SAOUHSC_02445 Zinc-type alcohol dehydrogenase-like protein in Staphylococcus aureus

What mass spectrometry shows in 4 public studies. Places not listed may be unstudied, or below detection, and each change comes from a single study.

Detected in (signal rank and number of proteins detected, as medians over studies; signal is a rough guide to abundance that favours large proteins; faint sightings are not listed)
cultured cells  no. 950 of 1600 (3 studies, 780 to 1000)

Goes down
monensin-resistant mutant 2 vs susceptible parent strain, in Staphylococcus aureus USA300 JE2 strains grown in Mueller-Hinton broth: 1.3-fold (n=2)
monensin-resistant mutant 4 vs susceptible parent strain, in Staphylococcus aureus USA300 JE2 strains grown in Mueller-Hinton broth: 1.5-fold (n=2)